== CHLRE_06g261500v5 GST N-terminal domain-containing protein in Chlamydomonas reinhardtii ==

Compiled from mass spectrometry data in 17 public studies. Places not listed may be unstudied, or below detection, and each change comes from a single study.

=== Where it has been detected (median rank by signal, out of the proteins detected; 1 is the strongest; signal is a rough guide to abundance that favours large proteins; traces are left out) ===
  cultured cells	rank 1400 of 2600 (15 studies, middle half 1100 to 1800)

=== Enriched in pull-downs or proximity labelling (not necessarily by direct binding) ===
  HA-tagged uL5 pull-down (chloramphenicol) vs untagged control pull-down, in anti-HA pull-downs from Chlamydomonas reinhardtii cells: quantified only in uL5 chloramphenicol (n=3)
  uL5c-HA pull-down vs untagged control, both at 25 °C, in anti-HA pull-downs of plastid ribosomes (uL5c-HA) from Chlamydomonas reinhardtii CC-1690 cells vs anti-HA pull-downs from Chlamydomonas reinhardtii CC-1690 cells without HA-tagged protein: quantified only in L5-HA 25C (n=3)
  uL5c-HA pull-down vs untagged control, both after 15 min at 40 °C, in anti-HA pull-downs of plastid ribosomes (uL5c-HA) from Chlamydomonas reinhardtii CC-1690 cells vs anti-HA pull-downs from Chlamydomonas reinhardtii CC-1690 cells without HA-tagged protein: 5.5× (n=3)
  uL5c-HA pull-down vs untagged control, both after 180 min at 40 °C, in anti-HA pull-downs of plastid ribosomes (uL5c-HA) from Chlamydomonas reinhardtii CC-1690 cells vs anti-HA pull-downs from Chlamydomonas reinhardtii CC-1690 cells without HA-tagged protein: quantified only in L5-HA 180 min heat (n=3)